**Uncharacterized protein (NT5DC3) in Gallus gallus [A0A1D5PNR2]**

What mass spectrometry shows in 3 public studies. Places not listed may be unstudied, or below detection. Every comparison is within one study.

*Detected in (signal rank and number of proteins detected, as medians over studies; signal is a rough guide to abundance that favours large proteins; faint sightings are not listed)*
  chondrogenic micromass culture  rank 3100 of 5900 (1 study)
  DT40 cells  rank 3600 of 6100 (1 study)

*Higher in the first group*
  chondrogenic micromass cultures from chicken embryonic limb bud chondroprogenitor cells | day 15 vs day 1 of chondrogenic culture | 2.5× (n=3)
  chondrogenic micromass cultures from chicken embryonic limb bud chondroprogenitor cells | day 6 vs day 1 of chondrogenic culture | 1.8× (n=3)

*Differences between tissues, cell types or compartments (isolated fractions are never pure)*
  Gallus gallus embryo cells | migrasomes (collagen) vs cell body | 1.7× lower (n=3)